Proteome of human embryonic stem cell-derived pancreatic duct-like organoids (HUES8, day 59) [1-553 of 6092]

Pancreatic progenitors made from the human embryonic stem cell line HUES8 were further differentiated and grown as three-dimensional pancreatic duct-like organoids, then harvested at day 59. Pancreatic ducts are lined by keratin-rich epithelial cells that secrete bicarbonate and mucus, and duct-like organoids serve as a model of this lineage and of early ductal dysplasia. Whole-organoid lysates were measured with isobaric tags.

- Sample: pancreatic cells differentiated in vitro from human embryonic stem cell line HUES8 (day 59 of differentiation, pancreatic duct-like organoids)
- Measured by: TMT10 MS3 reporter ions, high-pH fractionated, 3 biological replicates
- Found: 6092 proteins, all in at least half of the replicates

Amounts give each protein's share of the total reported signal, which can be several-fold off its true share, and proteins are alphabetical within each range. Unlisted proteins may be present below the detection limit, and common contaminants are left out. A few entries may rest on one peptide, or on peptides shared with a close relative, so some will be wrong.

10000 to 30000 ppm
- ACTG1 Actin, cytoplasmic 2
- HSP90B1 Endoplasmin
- KRT8 Keratin, type II cytoskeletal 8
- MYH9 Myosin-9

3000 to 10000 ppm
- ACTN4 Alpha-actinin-4
- AHNAK Neuroblast differentiation-associated protein AHNAK
- ANXA2 Annexin A2
- ATP5A1
- CALR Calreticulin
- DSP Desmoplakin
- DYNC1H1 Cytoplasmic dynein 1 heavy chain 1
- EEF1A1 Elongation factor 1-alpha 1
- EEF2 Elongation factor 2
- ENO1 Alpha-enolase
- EZR Ezrin
- FASN Fatty acid synthase
- FLNA Filamin-A
- FLNB Filamin-B
- GAPDH Glyceraldehyde-3-phosphate dehydrogenase
- HIST1H2BN
- HSP90AB1 Heat shock protein HSP 90-beta
- HSPA5 Endoplasmic reticulum chaperone BiP
- HSPA8 Heat shock cognate 71 kDa protein
- HSPA9 Stress-70 protein, mitochondrial
- HSPD1 60 kDa heat shock protein, mitochondrial
- HYOU1 Hypoxia up-regulated protein 1
- KRT18 Keratin, type I cytoskeletal 18
- KRT19 Keratin, type I cytoskeletal 19
- LMNA Prelamin-A/C
- MYH10 Myosin-10
- NCL Nucleolin
- P4HB Protein disulfide-isomerase
- PDIA3 Protein disulfide-isomerase A3
- PDIA4 Protein disulfide-isomerase A4
- PKM Pyruvate kinase PKM
- PLEC Plectin
- PPIA Peptidyl-prolyl cis-trans isomerase A
- PPIB Peptidyl-prolyl cis-trans isomerase B
- PRDX1 Peroxiredoxin-1
- SPTAN1 Spectrin alpha chain, non-erythrocytic 1
- SPTBN1 Spectrin beta chain, non-erythrocytic 1
- TUBA1B Tubulin alpha-1B chain
- TUBB4B Tubulin beta-4B chain
- VCP Transitional endoplasmic reticulum ATPase
- YWHAZ 14-3-3 protein zeta/delta

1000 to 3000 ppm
- AARS
- ACLY ATP-citrate synthase
- ADH5 Alcohol dehydrogenase class-3
- AGR2 Anterior gradient protein 2 homolog
- AHCY Adenosylhomocysteinase
- ALDH1A1 Aldehyde dehydrogenase 1A1
- ALDOA Fructose-bisphosphate aldolase A
- ANXA1 Annexin A1
- ANXA4 Annexin A4
- ATP5B
- CAND1 Cullin-associated NEDD8-dissociated protein 1
- CAP1 Adenylyl cyclase-associated protein 1
- CCT2 T-complex protein 1 subunit beta
- CCT3 T-complex protein 1 subunit gamma
- CCT4 T-complex protein 1 subunit delta
- CCT5 T-complex protein 1 subunit epsilon
- CCT6A T-complex protein 1 subunit zeta
- CCT7 T-complex protein 1 subunit eta
- CCT8 T-complex protein 1 subunit theta
- CFL1 Cofilin-1
- CKB Creatine kinase B-type
- CLIC1 Chloride intracellular channel protein 1
- CLTC Clathrin heavy chain 1
- COPA Coatomer subunit alpha
- CTNNA1 Catenin alpha-1
- DDX17 Probable ATP-dependent RNA helicase DDX17
- DDX5 Probable ATP-dependent RNA helicase DDX5
- DHX9 ATP-dependent RNA helicase A
- DKFZp686J1372 Epididymis luminal protein 189
- DPYSL2 Dihydropyrimidinase-related protein 2
- EEF1G Elongation factor 1-gamma
- EIF4A1 Eukaryotic initiation factor 4A-I
- EIF5A Eukaryotic translation initiation factor 5A-1
- EPRS
- GANAB Neutral alpha-glucosidase AB
- GDI2 Rab GDP dissociation inhibitor beta
- GNB2L1
- GSN Gelsolin
- GSTP1 Glutathione S-transferase P
- H2AFX
- HADHA Trifunctional enzyme subunit alpha, mitochondrial
- HDLBP Vigilin
- HEXB Beta-hexosaminidase subunit beta
- HIST1H3A
- HIST1H4A
- HNRNPA0 Heterogeneous nuclear ribonucleoprotein A0
- HNRNPA1 Heterogeneous nuclear ribonucleoprotein A1
- HNRNPA2B1 Heterogeneous nuclear ribonucleoproteins A2/B1
- HNRNPA3 Heterogeneous nuclear ribonucleoprotein A3
- HNRNPC Heterogeneous nuclear ribonucleoproteins C1/C2
- HNRNPD Heterogeneous nuclear ribonucleoprotein D0
- HNRNPK Heterogeneous nuclear ribonucleoprotein K
- HNRNPL Heterogeneous nuclear ribonucleoprotein L
- HNRNPM Heterogeneous nuclear ribonucleoprotein M
- HNRNPU Heterogeneous nuclear ribonucleoprotein U
- HSP90AA1 Heat shock protein HSP 90-alpha
- HSPA1A Heat shock 70 kDa protein 1A
- HSPA4 Heat shock 70 kDa protein 4
- HSPB1 Heat shock protein beta-1
- HSPE1 10 kDa heat shock protein, mitochondrial
- IDH1 Isocitrate dehydrogenase [NADP] cytoplasmic
- IGF2BP1 Insulin-like growth factor 2 mRNA-binding protein 1
- ILF3 Interleukin enhancer-binding factor 3
- IQGAP1 Ras GTPase-activating-like protein IQGAP1
- IVL Involucrin
- KIF5B Kinesin-1 heavy chain
- LASP1 LIM and SH3 domain protein 1
- LDHA L-lactate dehydrogenase A chain
- LDHB L-lactate dehydrogenase B chain
- LMNB1 Lamin-B1
- LRPPRC Leucine-rich PPR motif-containing protein, mitochondrial
- MANF Mesencephalic astrocyte-derived neurotrophic factor
- MDH1 Malate dehydrogenase, cytoplasmic
- MDH2 Malate dehydrogenase, mitochondrial
- MYH14 Myosin-14
- MYL6 Myosin light polypeptide 6
- NONO Non-POU domain-containing octamer-binding protein
- NPEPPS Puromycin-sensitive aminopeptidase
- NPM1 Nucleophosmin
- NUMA1 Nuclear mitotic apparatus protein 1
- PABPC1 Polyadenylate-binding protein 1
- PARK7 Parkinson disease protein 7
- PARP1 Poly [ADP-ribose] polymerase 1
- PCBP1 Poly(rC)-binding protein 1
- PDCD6IP Programmed cell death 6-interacting protein
- PDIA6 Protein disulfide-isomerase A6
- PFN1 Profilin-1
- PGD 6-phosphogluconate dehydrogenase, decarboxylating
- PGK1 Phosphoglycerate kinase 1
- PHGDH D-3-phosphoglycerate dehydrogenase
- PRDX2 Peroxiredoxin-2
- PRKCSH Glucosidase 2 subunit beta
- PRKDC DNA-dependent protein kinase catalytic subunit
- PSAP Prosaposin
- PSAT1 Phosphoserine aminotransferase
- RAN GTP-binding nuclear protein Ran
- RPL3 Large ribosomal subunit protein uL3
- RPL4 Large ribosomal subunit protein uL4
- RPL6 Large ribosomal subunit protein eL6
- RPLP0 Large ribosomal subunit protein uL10
- RPS12 Small ribosomal subunit protein eS12
- RPS19 Small ribosomal subunit protein eS19
- RPS2 Small ribosomal subunit protein uS5
- RPS3 Small ribosomal subunit protein uS3
- RPS3A Small ribosomal subunit protein eS1
- RPSA Small ribosomal subunit protein uS2
- RRBP1 Ribosome-binding protein 1
- SERPINH1 Serpin H1
- SFN 14-3-3 protein sigma
- SFPQ Splicing factor, proline- and glutamine-rich
- SND1 Staphylococcal nuclease domain-containing protein 1
- ST13 Hsc70-interacting protein
- STIP1 Stress-induced-phosphoprotein 1
- SYNCRIP Heterogeneous nuclear ribonucleoprotein Q
- TAGLN2 Transgelin-2
- TALDO1 Transaldolase
- TCP1 T-complex protein 1 subunit alpha
- TES Testin
- TJP2 Tight junction protein 2
- TKT Transketolase
- TLN1 Talin-1
- TPI1 Triosephosphate isomerase
- TPM4 Tropomyosin alpha-4 chain
- TPR Nucleoprotein TPR
- TRIM28 Transcription intermediary factor 1-beta
- TUFM Elongation factor Tu, mitochondrial
- UBA1 Ubiquitin-like modifier-activating enzyme 1
- UGDH UDP-glucose 6-dehydrogenase
- VCL Vinculin
- VIL1 Villin-1
- VIM Vimentin
- WDR1 WD repeat-containing protein 1
- XRCC5 X-ray repair cross-complementing protein 5
- XRCC6 X-ray repair cross-complementing protein 6
- YWHAE 14-3-3 protein epsilon

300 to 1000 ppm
- ACAA2 3-ketoacyl-CoA thiolase, mitochondrial
- ACADVL Very long-chain specific acyl-CoA dehydrogenase, mitochondrial
- ACAT2 Acetyl-CoA acetyltransferase, cytosolic
- ACO2 Aconitate hydratase, mitochondrial
- ACTC1 Actin, alpha cardiac muscle 1
- ACTN1 Alpha-actinin-1
- ACTR2 Actin-related protein 2
- ACTR3 Actin-related protein 3
- AK2 Adenylate kinase 2, mitochondrial
- AKR1A1 Aldo-keto reductase family 1 member A1
- AKR1B1 Aldo-keto reductase family 1 member B1
- AKR1C1 Aldo-keto reductase family 1 member C1
- ALDH18A1 Delta-1-pyrroline-5-carboxylate synthase
- ALDH7A1 Alpha-aminoadipic semialdehyde dehydrogenase
- ALDH9A1 4-trimethylaminobutyraldehyde dehydrogenase
- ANP32A Acidic leucine-rich nuclear phosphoprotein 32 family member A
- ANP32B Acidic leucine-rich nuclear phosphoprotein 32 family member B
- ANXA3 Annexin A3
- ANXA5 Annexin A5
- ANXA6 Annexin A6
- AP2B1 AP-2 complex subunit beta
- APEH Acylamino-acid-releasing enzyme
- APEX1 DNA repair nuclease/redox regulator APEX1
- ARCN1 Coatomer subunit delta
- ARHGDIA Rho GDP-dissociation inhibitor 1
- ARPC2 Actin-related protein 2/3 complex subunit 2
- ATIC Bifunctional purine biosynthesis protein ATIC
- ATP1A1 Sodium/potassium-transporting ATPase subunit alpha-1
- ATP5C1
- ATP5J
- ATP5O
- ATP6V1A V-type proton ATPase catalytic subunit A
- BCAP31 B-cell receptor-associated protein 31
- CALD1 Caldesmon
- CALU Calumenin
- CANX Calnexin
- CAPN1 Calpain-1 catalytic subunit
- CAPZA1 F-actin-capping protein subunit alpha-1
- CAPZB F-actin-capping protein subunit beta
- CBX3 Chromobox protein homolog 3
- CBX5 Chromobox protein homolog 5
- CCAR2 Cell cycle and apoptosis regulator protein 2
- CDC37 Hsp90 co-chaperone Cdc37
- CGN Cingulin
- CHD4 Chromodomain-helicase-DNA-binding protein 4
- CKAP4 Cytoskeleton-associated protein 4
- CLTA Clathrin light chain A
- CNDP2 Cytosolic non-specific dipeptidase
- CNN2 Calponin-2
- CNN3 Calponin-3
- COMT Catechol O-methyltransferase
- COPB1 Coatomer subunit beta
- COPB2 Coatomer subunit beta'
- COPG1 Coatomer subunit gamma-1
- CORO1B Coronin-1B
- CORO1C Coronin-1C
- CRYZ Quinone oxidoreductase
- CS Citrate synthase, mitochondrial
- CSDE1 Cold shock domain-containing protein E1
- CSE1L Exportin-2
- CTNNB1 Catenin beta-1
- CTNND1 Catenin delta-1
- CTSD Cathepsin D
- CTTN Src substrate cortactin
- DARS
- DBN1 Drebrin
- DCTN1 Dynactin subunit 1
- DCTN2 Dynactin subunit 2
- DDAH2 Putative hydrolase DDAH2
- DDB1 DNA damage-binding protein 1
- DDX1 ATP-dependent RNA helicase DDX1
- DDX39B Spliceosome RNA helicase DDX39B
- DDX3X ATP-dependent RNA helicase DDX3X
- DDX46 Probable ATP-dependent RNA helicase DDX46
- DECR1 2,4-dienoyl-CoA reductase [(3E)-enoyl-CoA-producing], mitochondrial
- DHX15 ATP-dependent RNA helicase DHX15
- DLD Dihydrolipoyl dehydrogenase, mitochondrial
- DNAJC3 DnaJ homolog subfamily C member 3
- DNM2 Dynamin-2
- DPP3 Dipeptidyl peptidase 3
- DSTN Destrin
- ECHS1 Enoyl-CoA hydratase, mitochondrial
- EEA1 Early endosome antigen 1
- EEF1B2 Elongation factor 1-beta
- EEF1D Elongation factor 1-delta
- EFTUD2 116 kDa U5 small nuclear ribonucleoprotein component
- EIF2S3 Eukaryotic translation initiation factor 2 subunit 3
- EIF3A Eukaryotic translation initiation factor 3 subunit A
- EIF3B Eukaryotic translation initiation factor 3 subunit B
- EIF3C Eukaryotic translation initiation factor 3 subunit C
- EIF3I Eukaryotic translation initiation factor 3 subunit I
- EIF4A3 Eukaryotic initiation factor 4A-III
- EIF4G1 Eukaryotic translation initiation factor 4 gamma 1
- ELAVL1 ELAV-like protein 1
- EML4 Echinoderm microtubule-associated protein-like 4
- EPB41L2 Band 4.1-like protein 2
- EPPK1 Epiplakin
- ERH Enhancer of rudimentary homolog
- ERLIN2 Erlin-2
- ERO1L
- ERP29 Endoplasmic reticulum resident protein 29
- ERP44 Endoplasmic reticulum resident protein 44
- ETFA Electron transfer flavoprotein subunit alpha, mitochondrial
- ETFB Electron transfer flavoprotein subunit beta
- FABP1 Fatty acid-binding protein, liver
- FABP5 Fatty acid-binding protein 5
- FARSB Phenylalanine--tRNA ligase beta subunit
- FBL rRNA 2'-O-methyltransferase fibrillarin
- FDPS Farnesyl pyrophosphate synthase
- FH Fumarate hydratase, mitochondrial
- FKBP4 Peptidyl-prolyl cis-trans isomerase FKBP4
- FN1 Fibronectin
- FSCN1 Fascin
- FUBP1 Far upstream element-binding protein 1
- FUS RNA-binding protein FUS
- G6PD Glucose-6-phosphate 1-dehydrogenase
- GARS
- GCN1L1
- GFPT1 Glutamine--fructose-6-phosphate aminotransferase [isomerizing] 1
- GLG1 Golgi apparatus protein 1
- GLO1 Lactoylglutathione lyase
- GLOD4 Glyoxalase domain-containing protein 4
- GLUD1 Glutamate dehydrogenase 1, mitochondrial
- GOT2 Aspartate aminotransferase, mitochondrial
- GPI Glucose-6-phosphate isomerase
- GSPT1 Eukaryotic peptide chain release factor GTP-binding subunit ERF3A
- GSTA1 Glutathione S-transferase A1
- GSTK1 Glutathione S-transferase kappa 1
- GSTM3 Glutathione S-transferase Mu 3
- GSTO1 Glutathione S-transferase omega-1
- GTF2I General transcription factor II-I
- H2AFV
- HADH Hydroxyacyl-coenzyme A dehydrogenase, mitochondrial
- HADHB Trifunctional enzyme subunit beta, mitochondrial
- HARS
- HDGF Hepatoma-derived growth factor
- HEXA Beta-hexosaminidase subunit alpha
- HINT1 Adenosine 5'-monophosphoramidase HINT1
- HIST1H1E
- HIST2H2BE
- HK1 Hexokinase-1
- HMGB1 High mobility group protein B1
- HMGB2 High mobility group protein B2
- HMGCS1 Hydroxymethylglutaryl-CoA synthase, cytoplasmic
- HMGCS2 Hydroxymethylglutaryl-CoA synthase, mitochondrial
- HNRNPAB Heterogeneous nuclear ribonucleoprotein A/B
- HNRNPDL Heterogeneous nuclear ribonucleoprotein D-like
- HNRNPF Heterogeneous nuclear ribonucleoprotein F
- HNRNPH1 Heterogeneous nuclear ribonucleoprotein H
- HNRNPR Heterogeneous nuclear ribonucleoprotein R
- HNRNPUL1 Heterogeneous nuclear ribonucleoprotein U-like protein 1
- HNRNPUL2 Heterogeneous nuclear ribonucleoprotein U-like protein 2
- HSD17B4 Peroxisomal multifunctional enzyme type 2
- HSPG2 Basement membrane-specific heparan sulfate proteoglycan core protein
- HSPH1 Heat shock protein 105 kDa
- HUWE1 E3 ubiquitin-protein ligase HUWE1
- IARS
- IARS2 Isoleucine--tRNA ligase, mitochondrial
- IDH2 Isocitrate dehydrogenase [NADP], mitochondrial
- IGF2BP2 Insulin-like growth factor 2 mRNA-binding protein 2
- IGF2BP3 Insulin-like growth factor 2 mRNA-binding protein 3
- IGF2R Cation-independent mannose-6-phosphate receptor
- IMMT MICOS complex subunit MIC60
- IMPDH2 Inosine-5'-monophosphate dehydrogenase 2
- IPO5 Importin-5
- ISYNA1 Inositol-3-phosphate synthase 1
- JUP Junction plakoglobin
- KARS
- KHDRBS1 KH domain-containing, RNA-binding, signal transduction-associated protein 1
- KHSRP Far upstream element-binding protein 2
- KLC1 Kinesin light chain 1
- KPNB1 Importin subunit beta-1
- KTN1 Kinectin
- LAMB1 Laminin subunit beta-1
- LAMC1 Laminin subunit gamma-1
- LAP3 Cytosol aminopeptidase
- LARS
- LIMA1 LIM domain and actin-binding protein 1
- LMNB2 Lamin-B2
- LRPAP1 Alpha-2-macroglobulin receptor-associated protein
- LTA4H Leukotriene A-4 hydrolase
- LUC7L2 Putative RNA-binding protein Luc7-like 2
- MACF1
- MAP4 Microtubule-associated protein 4
- MAPRE1 Microtubule-associated protein RP/EB family member 1
- MARS
- MAT2A S-adenosylmethionine synthase isoform type-2
- MATR3 Matrin-3
- MIF Macrophage migration inhibitory factor
- MOV10 Helicase MOV-10
- MPST 3-mercaptopyruvate sulfurtransferase
- MSN Moesin
- MTHFD1 C-1-tetrahydrofolate synthase, cytoplasmic
- MYL12A Myosin regulatory light chain 12A
- MYO1B Unconventional myosin-Ib
- MYO6 Unconventional myosin-VI
- NARS
- NASP Nuclear autoantigenic sperm protein
- NIPSNAP1 Protein NipSnap homolog 1
- NME1-NME2
- NUCB1 Nucleobindin-1
- NUDC Nuclear migration protein nudC
- NUTF2 Nuclear transport factor 2
- OLA1 Obg-like ATPase 1
- OTUB1 Ubiquitin thioesterase OTUB1
- P4HA1 Prolyl 4-hydroxylase subunit alpha-1
- PA2G4 Proliferation-associated protein 2G4
- PABPC4 Polyadenylate-binding protein 4
- PACSIN2 Protein kinase C and casein kinase substrate in neurons protein 2
- PAFAH1B1 Platelet-activating factor acetylhydrolase IB subunit beta
- PAICS Bifunctional phosphoribosylaminoimidazole carboxylase/phosphoribosylaminoimidazole succinocarboxamide synthetase
- PCNA Proliferating cell nuclear antigen
- PDHB Pyruvate dehydrogenase E1 component subunit beta, mitochondrial
- PEBP1 Phosphatidylethanolamine-binding protein 1
- PFN2 Profilin-2
- PGAM1 Phosphoglycerate mutase 1
- PHB
- PHB2 Prohibitin-2
- PLS3 Plastin-3
- PNP Purine nucleoside phosphorylase
- PPA1 Inorganic pyrophosphatase
- PPL Periplakin
- PPP2R1A Serine/threonine-protein phosphatase 2A 65 kDa regulatory subunit A alpha isoform
- PRDX3 Thioredoxin-dependent peroxide reductase, mitochondrial
- PRDX5 Peroxiredoxin-5, mitochondrial
- PRDX6 Peroxiredoxin-6
- PREP Prolyl endopeptidase
- PRMT1 Protein arginine N-methyltransferase 1
- PRPF8 Pre-mRNA-processing-splicing factor 8
- PSMA1 Proteasome subunit alpha type-1
- PSMA3 Proteasome subunit alpha type-3
- PSMA4 Proteasome subunit alpha type-4
- PSMA6 Proteasome subunit alpha type-6
- PSMA7 Proteasome subunit alpha type-7
- PSMB5 Proteasome subunit beta type-5
- PSMC1 26S proteasome regulatory subunit 4
- PSMC2 26S proteasome regulatory subunit 7
- PSMC3 26S proteasome regulatory subunit 6A
- PSMC4 26S proteasome regulatory subunit 6B
- PSMC5 26S proteasome regulatory subunit 8
- PSMC6 26S proteasome regulatory subunit 10B
- PSMD1 26S proteasome non-ATPase regulatory subunit 1
- PSMD11 26S proteasome non-ATPase regulatory subunit 11
- PSMD13 26S proteasome non-ATPase regulatory subunit 13
- PSMD14 26S proteasome non-ATPase regulatory subunit 14
- PSMD2 26S proteasome non-ATPase regulatory subunit 2
- PSMD3 26S proteasome non-ATPase regulatory subunit 3
- PSME1 Proteasome activator complex subunit 1
- PTBP1 Polypyrimidine tract-binding protein 1
- PTGES3 Prostaglandin E synthase 3
- PYGB Glycogen phosphorylase, brain form
- QARS
- QPRT Nicotinate-nucleotide pyrophosphorylase [carboxylating]
- RAB11B Ras-related protein Rab-11B
- RAB1A Ras-related protein Rab-1A
- RAD50 DNA repair protein RAD50
- RALY RNA-binding protein Raly
- RANBP2 E3 SUMO-protein ligase RanBP2
- RARS
- RBM14 RNA-binding protein 14
- RBMX RNA-binding motif protein, X chromosome
- RCC2 Protein RCC2
- RCN1 Reticulocalbin-1
- RDX Radixin
- RNH1 Ribonuclease inhibitor
- RNPEP Aminopeptidase B
- RPL10 Large ribosomal subunit protein uL16
- RPL10A Large ribosomal subunit protein uL1
- RPL11 Large ribosomal subunit protein uL5
- RPL12 Large ribosomal subunit protein uL11
- RPL13 Large ribosomal subunit protein eL13
- RPL13A Large ribosomal subunit protein uL13
- RPL21 Large ribosomal subunit protein eL21
- RPL23A Large ribosomal subunit protein uL23
- RPL26 Large ribosomal subunit protein uL24
- RPL27 Large ribosomal subunit protein eL27
- RPL28 Large ribosomal subunit protein eL28
- RPL30 Large ribosomal subunit protein eL30
- RPL32 Large ribosomal subunit protein eL32
- RPL5 Large ribosomal subunit protein uL18
- RPL7 Large ribosomal subunit protein uL30
- RPL7A Large ribosomal subunit protein eL8
- RPL8 Large ribosomal subunit protein uL2
- RPL9 Large ribosomal subunit protein uL6
- RPLP2 Large ribosomal subunit protein P2
- RPN1 Dolichyl-diphosphooligosaccharide--protein glycosyltransferase subunit 1
- RPS11 Small ribosomal subunit protein uS17
- RPS13 Small ribosomal subunit protein uS15
- RPS15A Small ribosomal subunit protein uS8
- RPS16 Small ribosomal subunit protein uS9
- RPS17L
- RPS18 Small ribosomal subunit protein uS13
- RPS27A Ubiquitin-ribosomal protein eS31 fusion protein
- RPS4X Small ribosomal subunit protein eS4, X isoform
- RPS5 Small ribosomal subunit protein uS7
- RPS6 Small ribosomal subunit protein eS6
- RPS7 Small ribosomal subunit protein eS7
- RPS8 Small ribosomal subunit protein eS8
- RPS9 Small ribosomal subunit protein uS4
- RTCB RNA-splicing ligase RtcB homolog
- RUVBL1 RuvB-like 1
- RUVBL2 RuvB-like 2
- S100A11 Protein S100-A11
- S100A4 Protein S100-A4
- SAE1 SUMO-activating enzyme subunit 1
- SARNP SAP domain-containing ribonucleoprotein
- SARS
- SCP2 Sterol carrier protein 2
- SEC31A Protein transport protein Sec31A
- SEPTIN2 Septin-2
- SEPTIN7 Septin-7
- SEPTIN9 Septin-9
- SET Protein SET
- SF3B1 Splicing factor 3B subunit 1
- SF3B2 Splicing factor 3B subunit 2
- SF3B3 Splicing factor 3B subunit 3
- SH3BGRL3 SH3 domain-binding glutamic acid-rich-like protein 3
- SHMT2 Serine hydroxymethyltransferase, mitochondrial
- SLC25A6 ADP/ATP translocase 3
- SLC9A3R1
- SMARCA5 SWI/SNF-related matrix-associated actin-dependent regulator of chromatin subfamily A member 5
- SMARCC1 SWI/SNF complex subunit SMARCC1
- SMC1A Structural maintenance of chromosomes protein 1A
- SMC3 Structural maintenance of chromosomes protein 3
- SNRNP200 U5 small nuclear ribonucleoprotein 200 kDa helicase
- SNRNP70 U1 small nuclear ribonucleoprotein 70 kDa
- SNRPD2 Small nuclear ribonucleoprotein Sm D2
- SNRPN Small nuclear ribonucleoprotein-associated protein N
- SNX6 Sorting nexin-6
- SORD Sorbitol dehydrogenase
- SRP9 Signal recognition particle 9 kDa protein
- SRRT Serrate RNA effector molecule homolog
- SRSF1 Serine/arginine-rich splicing factor 1
- SRSF3 Serine/arginine-rich splicing factor 3
- SSB Lupus La protein
- SSBP1 Single-stranded DNA-binding protein, mitochondrial
- STAT1 Signal transducer and activator of transcription 1-alpha/beta
- STMN1 Stathmin
- STRAP Serine-threonine kinase receptor-associated protein
- SUCLG1 Succinate--CoA ligase [ADP/GDP-forming] subunit alpha, mitochondrial
- SUCLG2 Succinate--CoA ligase [GDP-forming] subunit beta, mitochondrial
- SUPT16H FACT complex subunit SPT16
- TAF15 TATA-binding protein-associated factor 2N
- TARS
- TBCA Tubulin-specific chaperone A
- TMSB4X Thymosin beta-4
- TPM1 Tropomyosin alpha-1 chain
- TPP2 Tripeptidyl-peptidase 2
- TPT1 Translationally-controlled tumor protein
- TUBB Tubulin beta chain
- TUBB3 Tubulin beta-3 chain
- TXN Thioredoxin
- TXNDC17 Thioredoxin domain-containing protein 17
- TXNDC5 Thioredoxin domain-containing protein 5
- TXNRD1 Thioredoxin reductase 1, cytoplasmic
- UBA2 SUMO-activating enzyme subunit 2
- UBA6 Ubiquitin-like modifier-activating enzyme 6
- UBE2N Ubiquitin-conjugating enzyme E2 N
- UCHL1 Ubiquitin carboxyl-terminal hydrolase isozyme L1
- UGGT1 UDP-glucose:glycoprotein glucosyltransferase 1
- UGP2 UTP--glucose-1-phosphate uridylyltransferase
- UPF1 Regulator of nonsense transcripts 1
- UQCRC1 Cytochrome b-c1 complex subunit 1, mitochondrial
- USO1 General vesicular transport factor p115
- USP5 Ubiquitin carboxyl-terminal hydrolase 5
- UTRN Utrophin
- VARS
- VDAC1 Non-selective voltage-gated ion channel VDAC1
- WARS
- XPO1 Exportin-1
- YARS
- YWHAG 14-3-3 protein gamma
- YWHAQ 14-3-3 protein theta

The ductal keratins 8, 18 and 19 rank among the most abundant proteins. Endoplasmic reticulum chaperones and folding enzymes (endoplasmin, BiP, calreticulin, PDIA3, PDIA4, P4HB, HYOU1) are also prominent, as expected for a secretory epithelium. The three replicates are repeats from a single embryonic stem cell line, so they come from one donor.